== Alpha-phosphoglucomutase (pgmA) in Clostridioides difficile ==

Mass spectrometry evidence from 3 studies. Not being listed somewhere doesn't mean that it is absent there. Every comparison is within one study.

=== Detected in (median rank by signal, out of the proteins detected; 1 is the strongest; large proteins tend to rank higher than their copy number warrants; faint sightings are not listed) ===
- cultured cells; #590 of 1300 (2 studies, 570 to 620)
- cultured cells (Clostridioides difficile with Agathobacter rectalis); #790 of 1700 (1 study)

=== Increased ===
- Clostridioides difficile 630 grown anaerobically in mGAM medium | co-culture with Agathobacter rectalis vs mono-culture | 2.9x (n=4)